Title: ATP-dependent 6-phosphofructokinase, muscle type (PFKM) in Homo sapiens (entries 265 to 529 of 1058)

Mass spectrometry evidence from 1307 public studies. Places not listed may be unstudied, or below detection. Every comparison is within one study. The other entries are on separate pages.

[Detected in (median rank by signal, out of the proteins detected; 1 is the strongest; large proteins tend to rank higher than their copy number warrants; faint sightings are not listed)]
red blood cells [rank 350 of 840 (3 studies, 340 to 450)]
giant cell tumor of bone cells [rank 1000 of 7000 (1 study)]
AsPC-1 cells [rank 770 of 4000 (3 studies, 620 to 1100)]
RD cells [rank 1100 of 7700 (2 studies, 920 to 1200)]
HUVEC [rank 970 of 6300 (6 studies, 500 to 2000)]
PC-3 cells [rank 930 of 5800 (10 studies, middle half 800 to 1200)]
SUM159PT cells [rank 920 of 5600 (5 studies, 430 to 1100)]
occipital artery [rank 800 of 4200 (1 study)]
LUHMES cells [rank 850 of 4700 (2 studies, 460 to 1200)]
H1792 cells [rank 660 of 2900 (1 study)]
SW48 cells [rank 720 of 3400 (1 study)]
ES-2 cells [rank 860 of 4800 (1 study)]
BJ fibroblasts [rank 620 of 2500 (1 study)]
HEK293T cells (Homo sapiens with Severe acute respiratory syndrome coronavirus 2) [rank 900 of 5200 (1 study)]
HPNE cells [rank 870 of 4900 (1 study)]
differentiated neurons [rank 700 of 3200 (1 study)]
brain capillary [rank 250 of 390 (1 study)]
U-87 MG cells [rank 890 of 5200 (4 studies, 570 to 1200)]
umbilical vein endothelial cells [rank 800 of 4100 (6 studies, 250 to 1900)]
SW480 cells [rank 1000 of 6700 (8 studies, middle half 830 to 1200)]
enteroids [rank 990 of 6300 (1 study)]
valve interstitial cells [rank 1100 of 7600 (1 study)]
A-498 cells [rank 920 of 5300 (2 studies, 810 to 1000)]
MM.1S cells [rank 930 of 5400 (7 studies, 480 to 1200)]
sperm [rank 730 of 3300 (8 studies, middle half 560 to 810)]
HFFF-TERT fibroblasts (Homo sapiens with Vaccinia virus) [rank 1100 of 6900 (2 studies, 1000 to 1100)]
Caki-2 cells [rank 730 of 3300 (1 study)]
HAP1 cells [rank 1100 of 7000 (12 studies, middle half 880 to 1400)]
OVSAHO cells [rank 910 of 5000 (1 study)]
kidney [rank 720 of 3100 (8 studies, middle half 520 to 990)]
skeletal muscle organoids [rank 400 of 920 (1 study)]
prostate tumor xenograft [rank 510 of 1500 (1 study)]
A549 cells (Homo sapiens with Influenza A virus) [rank 1100 of 7100 (4 studies, 800 to 1900)]
cultured adipocytes [rank 1000 of 6000 (1 study)]
metastatic pancreatic ductal adenocarcinoma tumor [rank 1100 of 7000 (1 study)]
Flp-In T-REx 293 cells [rank 1200 of 8300 (1 study)]
MOLT-4 cells [rank 980 of 5600 (2 studies, 650 to 1300)]
epiretinal membrane [rank 450 of 1200 (1 study)]
thyroid gland [rank 850 of 4100 (2 studies, 570 to 1100)]
QBI-293 cells [rank 1100 of 7000 (1 study)]
NCI-H1568 cells [rank 1100 of 7200 (1 study)]
uterosacral ligament [rank 390 of 870 (1 study)]
WM239A cells [rank 1100 of 7200 (1 study)]
NBL-S cells [rank 840 of 3900 (1 study)]
DLD-1 cells [rank 830 of 3800 (9 studies, middle half 780 to 1200)]
T47D cells [rank 880 of 4300 (8 studies, middle half 720 to 990)]
iPSC-derived astrocytes [rank 1100 of 6800 (3 studies, 660 to 4200)]
H4 cells [rank 970 of 5100 (1 study)]
KYSE-270 cells [rank 1200 of 8300 (1 study)]
KM12 cells [rank 1000 of 5500 (2 studies, 720 to 1300)]
tumor pericytes [rank 1000 of 5600 (1 study)]
OMM2.5 cells [rank 790 of 3400 (1 study)]
kidney organoids [rank 850 of 3800 (2 studies, 830 to 880)]
colon [rank 910 of 4300 (8 studies, middle half 650 to 1300)]
iPS cells [rank 800 of 3400 (5 studies, 670 to 1100)]
HMC3 cells [rank 1200 of 8200 (1 study)]
UMRC-2 cells [rank 680 of 2400 (1 study)]
SUIT-2.028 cells [rank 580 of 1700 (1 study)]
neural progenitor cells [rank 870 of 4000 (6 studies, 560 to 1300)]
embryonic stem cells [rank 1200 of 7100 (6 studies, 600 to 1800)]
T24 cells [rank 1100 of 5700 (3 studies, 520 to 1100)]
OE33 cells [rank 940 of 4600 (2 studies, 790 to 1100)]
ovarian tumor [rank 1200 of 7300 (3 studies, 780 to 1200)]
HEK293 Flp-In cells [rank 1300 of 8400 (1 study)]
embryoid bodies [rank 1200 of 7200 (1 study)]
A549 cells (Homo sapiens with Simian adenovirus Y25 with Severe acute respiratory syndrome coronavirus 2) [rank 1100 of 6400 (1 study)]
MCF10A cells [rank 940 of 4500 (10 studies, middle half 610 to 1100)]
meibomian gland carcinoma cells [rank 860 of 3800 (1 study)]
T-REx-293 cells [rank 1200 of 7100 (2 studies, 860 to 1500)]
prostate tumor orthograft (Homo sapiens with Mus musculus) [rank 770 of 3000 (1 study)]
Burkitt lymphoma tumor [rank 990 of 4900 (1 study)]
iPSC-derived midbrain dopaminergic neurons [rank 1200 of 6800 (2 studies)]
C1R cells [rank 670 of 2200 (1 study)]
N/TERT keratinocytes [rank 980 of 4700 (1 study)]
HPAF-II cells [rank 740 of 2700 (3 studies, 640 to 760)]
glomeruli [rank 900 of 4000 (2 studies, 820 to 980)]
SIG-M5 cells [rank 1100 of 5800 (1 study)]
MCF7-TR cells [rank 810 of 3100 (1 study)]
T2 cells [rank 990 of 4700 (1 study)]
bone marrow mesenchymal stem cells [rank 1100 of 5500 (2 studies, 850 to 1300)]
mesangial cells [rank 1200 of 6800 (1 study)]
LN-229 cells [rank 640 of 2000 (2 studies, 410 to 880)]
Caki-1 cells [rank 850 of 3400 (1 study)]
BLM cells [rank 1300 of 7700 (1 study)]
ovary [rank 880 of 3600 (2 studies, 750 to 1000)]
induced pluripotent stem cells [rank 1200 of 7000 (20 studies, middle half 840 to 1500)]
trophectoderm stem cells [rank 800 of 3000 (1 study)]
skin tumor [rank 1200 of 6500 (1 study)]
limbal epithelial stem cells [rank 950 of 4100 (1 study)]
SK-MEL-239 cells [rank 1000 of 4700 (1 study)]
kidney tubular epithelial cells [rank 1400 of 9200 (1 study)]
glioblastoma [rank 870 of 3400 (8 studies, middle half 410 to 1200)]
anus [rank 750 of 2600 (1 study)]
infrarenal aorta [rank 720 of 2300 (1 study)]
intervertebral disc (Homo sapiens with Mycobacterium tuberculosis) [rank 560 of 1400 (1 study)]
diffuse intrinsic pontine glioma cells [rank 770 of 2600 (1 study)]
brain endothelial cells [rank 1400 of 8500 (1 study)]
iPSC-derived retinal pigment epithelium [rank 1300 of 7600 (1 study)]
BT-549 cells [rank 1200 of 5900 (4 studies, 830 to 2200)]
ECRF24 cells [rank 880 of 3300 (1 study)]
NLF cells [rank 910 of 3600 (1 study)]
HT-29 cells [rank 1300 of 7100 (6 studies, 870 to 1800)]
CHP-212 cells [rank 680 of 1900 (1 study)]
H1299 cells [rank 1300 of 7300 (3 studies, 1000 to 1400)]
temporal artery [rank 1000 of 4200 (1 study)]
A1847 cells [rank 1000 of 4400 (1 study)]
U2OS cells [rank 1100 of 5000 (19 studies, middle half 710 to 1600)]
SW620 cells [rank 1300 of 6500 (5 studies, 980 to 1400)]
U251 cells [rank 1200 of 5400 (3 studies, 840 to 2200)]
MIA PaCa-2 cells [rank 1100 of 5000 (12 studies, middle half 720 to 1300)]
dental pulp [rank 460 of 870 (1 study)]
aortic endothelial cells [rank 1200 of 6100 (2 studies, 940 to 1500)]
RT-112 cells [rank 800 of 2600 (1 study)]
HEK293T cells [rank 1100 of 5200 (47 studies, middle half 810 to 1400)]
A431 cells [rank 1400 of 7900 (3 studies, 1200 to 2200)]
LX-2 cells [rank 1400 of 7300 (2 studies, 1300 to 1400)]
iPSC-derived neural stem cells [rank 620 of 1500 (1 study)]
germinal vesicle oocytes [rank 1200 of 6000 (1 study)]
LS174T cells [rank 940 of 3500 (1 study)]
HT-1080 cells [rank 1100 of 5000 (5 studies, 490 to 1400)]
intrahepatic cholangiocarcinoma cell lines [rank 830 of 2700 (1 study)]
urinary bladder [rank 1100 of 4600 (1 study)]
NT2 cells [rank 1300 of 6100 (2 studies, 1100 to 1400)]
A375R cells [rank 1200 of 5600 (1 study)]
neural retina [rank 460 of 810 (1 study)]
imBMEP-A cells [rank 960 of 3500 (1 study)]
lung microvascular endothelial cells [rank 1100 of 4600 (1 study)]
HPDE cells [rank 810 of 2500 (1 study)]
BT40 cells [rank 1100 of 4600 (1 study)]
Expi293F cells [rank 950 of 3400 (1 study)]
HLE-B3 cells [rank 1100 of 4600 (1 study)]
dermal microvascular endothelial cells [rank 1300 of 6700 (2 studies, 430 to 2200)]
MM6 cells [rank 1300 of 5900 (1 study)]
SKM-1 cells [rank 1300 of 6000 (1 study)]
A549 cells [rank 1300 of 6300 (27 studies, middle half 1100 to 1700)]
iPSC-derived macrophages [rank 1200 of 5300 (3 studies, 1000 to 2300)]
neuroepithelial stem cells [rank 940 of 3200 (1 study)]
trophoblast stem cells [rank 1100 of 4400 (1 study)]
reticulocytes [rank 560 of 1200 (1 study)]
colon cancer cells [rank 1300 of 6100 (1 study)]
OMM2.3 cells [rank 950 of 3300 (1 study)]
pancreatic duct-like organoids [rank 1200 of 5200 (2 studies, 720 to 1700)]
myoblasts (Homo sapiens with Zika virus) [rank 960 of 3300 (1 study)]
placenta barrier model [rank 1400 of 7000 (1 study)]
cardiac fibroblasts [rank 940 of 3200 (2 studies, 840 to 1000)]
myoblasts [rank 970 of 3400 (1 study)]
iPSC-derived neural stem cells (Homo sapiens with Dengue virus) [rank 650 of 1500 (1 study)]
DKFZ-BT40 cells [rank 1300 of 5600 (1 study)]
iPSC-derived neural stem cells (Homo sapiens with Zika virus) [rank 650 of 1500 (1 study)]
jejunal enteroids [rank 1400 of 6700 (1 study)]
BT-474 cells [rank 1300 of 5800 (4 studies, 1100 to 1600)]
lung endothelial cells [rank 1600 of 8500 (1 study)]
cholangiocytes [rank 1500 of 7500 (1 study)]
HEK293 cells [rank 1300 of 5700 (46 studies, middle half 960 to 1600)]
UM-UC-3 cells [rank 1100 of 4100 (2 studies, 770 to 1400)]
mesenchymal stem cells [rank 1300 of 6300 (3 studies, 1200 to 1400)]
brain microvascular endothelial cells [rank 1200 of 4900 (5 studies, 960 to 1600)]
esophagus [rank 1200 of 4600 (4 studies, 140 to 2000)]
HCC1937 cells [rank 1100 of 4100 (1 study)]
kidney endothelial cells [rank 1600 of 8500 (1 study)]
endometrium [rank 1100 of 4000 (1 study)]
cervical squamous cell carcinoma cells [rank 1400 of 6300 (1 study)]
fibroblasts (Homo sapiens with Murine respirovirus) [rank 1500 of 7300 (1 study)]
SKOV3-IP1 cells [rank 1400 of 6300 (1 study)]
cancer-associated fibroblasts [rank 1400 of 6700 (2 studies, 1100 to 1800)]
1BR3-hTERT cells [rank 1500 of 7400 (1 study)]
pancreatic stellate cells [rank 1100 of 4200 (1 study)]
AC16 cells [rank 1400 of 6500 (2 studies, 1100 to 1700)]
293T cells (Homo sapiens with Severe acute respiratory syndrome coronavirus 2) [rank 1500 of 7600 (1 study)]
glioblastoma stem cells [rank 1000 of 3400 (1 study)]
OVCAR-8 cells [rank 1400 of 6000 (3 studies, 1300 to 1600)]
MEG-01 cells [rank 1500 of 7300 (2 studies, 810 to 2200)]
iPSC-derived cardiomyocyte differentiation culture [rank 1200 of 4400 (1 study)]
skeletal muscle myotubes [rank 1000 of 3400 (2 studies, 480 to 1600)]
hepatic stellate cells [rank 1400 of 6400 (1 study)]
myospheres [rank 880 of 2500 (1 study)]
chronic lymphocytic leukemia cells [rank 1100 of 3800 (3 studies, 640 to 2400)]
hematopoietic stem cells [rank 1000 of 3500 (1 study)]
pancreas [rank 1300 of 5400 (4 studies, 750 to 2000)]
HFF-1 cells (Homo sapiens with Human betaherpesvirus 5) [rank 1300 of 5100 (1 study)]
PEER cells [rank 1000 of 3400 (1 study)]
HaCaT cells [rank 1200 of 4900 (6 studies, 750 to 1600)]
SW1990 cells [rank 1500 of 7000 (1 study)]
Flp-In 293 cells [rank 1600 of 7700 (1 study)]
LM2 cells [rank 1500 of 7400 (1 study)]
Huh7 xenograft tumor (Homo sapiens with Mus musculus) [rank 1200 of 4400 (1 study)]
BJ-5ta cells [rank 1400 of 6400 (1 study)]
HPB-ALL cells [rank 1000 of 3200 (1 study)]
293T cells [rank 1300 of 5400 (2 studies, 1100 to 1500)]
Huh7 cells [rank 1500 of 7300 (10 studies, middle half 890 to 1700)]
CHME3 cells [rank 1100 of 3800 (1 study)]
foreskin fibroblasts [rank 1300 of 5100 (2 studies, 1100 to 1500)]
NCI-H23 cells [rank 1400 of 6100 (2 studies, 1100 to 1700)]
differentiated SH-SY5Y cells [rank 660 of 1300 (1 study)]
endothelial colony forming cells [rank 1600 of 8300 (1 study)]
MCF-7 cells [rank 1200 of 4600 (33 studies, middle half 880 to 1800)]
internal thoracic artery endothelial cells [rank 1000 of 3000 (1 study)]
SK-HEP-1 cells [rank 1100 of 3600 (1 study)]
NCI-H1975 cells [rank 1400 of 5500 (2 studies, 970 to 1700)]
breast [rank 1200 of 4200 (4 studies, 720 to 1700)]
carotid atherosclerotic plaque [rank 1000 of 3000 (2 studies, 920 to 1100)]
MUTZ-3 cells [rank 1200 of 4200 (1 study)]
bone marrow mesenchymal progenitor cells [rank 1100 of 3500 (1 study)]
ARPE-19 cells [rank 1500 of 6600 (2 studies, 1300 to 1700)]
mural thrombus [rank 770 of 1700 (1 study)]
MDA-MB-415 cells [rank 1200 of 4000 (1 study)]
spinal cord [rank 530 of 820 (1 study)]
H1688 cells [rank 870 of 2200 (1 study)]
pheochromocytoma cells [rank 1100 of 3600 (1 study)]
DKFZ-BT66 cells [rank 1400 of 5700 (1 study)]
PNT1A cells [rank 1400 of 5300 (1 study)]
cardiac endothelial cells [rank 1700 of 8400 (1 study)]
visceral adipose tissue [rank 920 of 2400 (2 studies, 730 to 1100)]
fibroblasts (Homo sapiens with Human betaherpesvirus 5) [rank 1600 of 6900 (1 study)]
CaOV3 cells [rank 1300 of 5000 (1 study)]
Hs 578T cells [rank 1400 of 5600 (2 studies, 820 to 2000)]
NCI-H2030 cells [rank 1500 of 6500 (2 studies, 1100 to 1900)]
granulosa cells [rank 1200 of 4000 (4 studies, 650 to 2100)]
amnion [rank 880 of 2100 (1 study)]
liver endothelial cells [rank 1800 of 8400 (1 study)]
H1944 cells [rank 990 of 2700 (1 study)]
Patu-T cells [rank 1000 of 2800 (1 study)]
keratinocytes [rank 1200 of 4100 (6 studies, 650 to 1900)]
ERα-CALUX cells [rank 1300 of 4700 (1 study)]
patient-derived tumoroids [rank 1600 of 6600 (1 study)]
dermis [rank 970 of 2500 (2 studies, 710 to 1200)]
SK-N-SH cells (Homo sapiens with Japanese encephalitis virus) [rank 1100 of 3200 (1 study)]
synovial fibroblasts [rank 1500 of 6000 (1 study)]
lung [rank 1200 of 4000 (6 studies, 860 to 2500)]
urothelial tumoroids [rank 1200 of 3800 (1 study)]
Calu-3 cells (Homo sapiens with Severe acute respiratory syndrome coronavirus 2) [rank 1700 of 7400 (4 studies, 1300 to 2900)]
bone marrow plasma cells [rank 1400 of 4900 (2 studies, 1100 to 1600)]
lung tumor [rank 1400 of 4700 (5 studies, 210 to 1500)]
surgical drain fluid [rank 820 of 1700 (1 study)]
bronchial epithelial cells [rank 1300 of 4600 (2 studies, 300 to 2400)]
dermal lymphatic endothelial cells [rank 1400 of 4600 (1 study)]
skin [rank 1200 of 3400 (9 studies, middle half 1000 to 1600)]
mature monocyte-derived dendritic cells (Homo sapiens with human herpesvirus 2) [rank 1200 of 3800 (1 study)]
astrocytes (Homo sapiens with Severe acute respiratory syndrome coronavirus 2) [rank 1500 of 5600 (1 study)]
HaCaT cells (Homo sapiens with Human alphaherpesvirus 1) [rank 1500 of 5800 (1 study)]
bone marrow mesenchymal stromal cells [rank 1500 of 5800 (1 study)]
Capan-2 cells [rank 1200 of 3700 (2 studies, 960 to 1500)]
thrombus [rank 710 of 1200 (1 study)]
ReN-derived astrocytes [rank 980 of 2300 (1 study)]
bladder cancer cell lines [rank 1400 of 4900 (1 study)]
cerebellar white matter [rank 610 of 890 (1 study)]
brown adipocytes [rank 1100 of 3100 (1 study)]
blood outgrowth endothelial cells [rank 1900 of 8300 (1 study)]
gastric cancer cell lines [rank 1800 of 7500 (1 study)]
olfactory neuroepithelial cells [rank 1100 of 2900 (1 study)]
iPSC-derived microglia [rank 1700 of 6500 (3 studies, 1500 to 2200)]
breast tumor [rank 1300 of 4000 (4 studies, 1200 to 2700)]
blood platelets [rank 1300 of 3700 (2 studies, 1200 to 1300)]
glomerulus [rank 890 of 1800 (4 studies, 350 to 1100)]
A549 cells (Homo sapiens with Influenza B virus) [rank 1500 of 5300 (1 study)]
AC16 cells (Homo sapiens with Severe acute respiratory syndrome coronavirus 2) [rank 1400 of 4400 (1 study)]
subcutaneous adipose tissue [rank 1300 of 3900 (3 studies, 1000 to 2200)]
2102Ep cells [rank 1200 of 3200 (1 study)]
lymphoma cell lines [rank 2000 of 9100 (1 study)]
2-cell embryo [rank 1600 of 6100 (1 study)]
CHLA-266 cells [rank 1100 of 2700 (1 study)]
skull bone marrow [rank 1400 of 4300 (1 study)]
WI-38 cells [rank 1100 of 2500 (1 study)]
teratoma [rank 1200 of 3400 (1 study)]
KGN cells [rank 1400 of 4100 (3 studies, 1100 to 1800)]